Title: Escherichia coli cheY (Chemotaxis protein CheY) [P0AE67]

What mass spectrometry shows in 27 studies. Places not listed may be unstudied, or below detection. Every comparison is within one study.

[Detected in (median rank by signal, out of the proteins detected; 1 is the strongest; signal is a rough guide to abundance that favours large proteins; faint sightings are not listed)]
  cultured cells; no. 660 of 1900 (19 studies, middle half 370 to 1100)
  biofilm; no. 1700 of 2400 (1 study)

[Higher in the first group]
  Escherichia coli K-12 MG1655 cells grown in Gutnick minimal medium and nitrogen-starved for 24 h; hfq deletion vs wild type: 2.5x (n=3)
  Escherichia coli ATCC 25922 grown to early stationary phase in Mueller-Hinton broth; nitroxoline-resistant mutant M7 vs wild type: 2.4x (n=4)
  Escherichia coli BW25113 cells grown anaerobically in LB with nitrate; mnmA deletion vs wild type: 2.4x (n=3)
  Escherichia coli BW25113 cells grown in M9 minimal medium; argR deletion vs wild type, both in glucose plus casamino acids: quantified only in argR CAA (n=3)

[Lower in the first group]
  Escherichia coli W3110 Δrha cells carrying a rhamnose-inducible expression vector, grown in LB; periplasmic hGH production (Hbp signal peptide) vs empty vector: quantified only in empty vector (n=3)
  Escherichia coli W3110 Δrha cells carrying a rhamnose-inducible expression vector, grown in LB; periplasmic hGH production (PhoA signal peptide) vs empty vector: quantified only in empty vector (n=3)
  Escherichia coli K12 cells recovered from titanium discs after 24 h; nanopillar surface NW-850-5 vs smooth titanium control surface: 3.3x (n=3)
  Escherichia coli K-12 cultures; reduced CM-AMP1 (sub-lethal) vs untreated: 17x (n=5)
  Escherichia coli ATCC 25922 grown to early stationary phase in Mueller-Hinton broth; nitroxoline-resistant mutant M1 vs wild type: 17x (n=4)
  Escherichia coli ATCC 25922 grown to early stationary phase in Mueller-Hinton broth; nitroxoline-resistant mutant M10 vs wild type: 8.5x (n=4)
  Escherichia coli BW25113 cells grown in Mueller Hinton broth, exponential phase; tolC ybjP double deletion vs wild type, exponential phase: 130x (n=3)
  Escherichia coli BW25113 cells grown in Mueller Hinton broth, stationary phase; tolC ybjP double deletion vs wild type, stationary phase: 54x (n=3)
  soluble fraction of E. coli delta metC cells grown in minimal medium to stationary phase; Resc4 expression vs natural metC expression: 2.9x (n=3)
  Escherichia coli K-12 MG1655 cells in late stationary phase LB culture; tsp deletion vs wild type: 7.2x (n=3)